## Arabidopsis thaliana SYP81 – Syntaxin-81

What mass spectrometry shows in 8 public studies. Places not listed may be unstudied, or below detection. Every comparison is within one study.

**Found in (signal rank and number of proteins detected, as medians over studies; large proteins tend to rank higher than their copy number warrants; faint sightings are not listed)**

* cell suspension culture [rank 2900 of 4800 (1 study)]
* root [rank 4400 of 7800 (2 studies, 4000 to 4800)]
* seed [rank 4400 of 7800 (1 study)]
* whole plant [rank 7200 of 10000 (1 study)]

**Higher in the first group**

* nitrogen starvation vs control with nitrogen, in atg5 knockout — Arabidopsis thaliana plants — quantified only in atg5 N starvation (n=4)

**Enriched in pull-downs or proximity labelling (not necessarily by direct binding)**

* CASP1-TurboID vs cytosolic TurboID — streptavidin pull-downs from roots of Arabidopsis thaliana seedlings fed biotin — quantified only in CASP1-TurboID (n=3)
* CASP1-TurboID vs plasma membrane TurboID (SYP122) — streptavidin pull-downs from roots of Arabidopsis thaliana seedlings fed biotin — quantified only in CASP1-TurboID (n=3)
* PNET1-TurboID pull-down vs wild type — streptavidin pull-downs of biotinylated proteins from 4-day-old Arabidopsis thaliana seedlings — quantified only in PNET1-TurboID (n=2)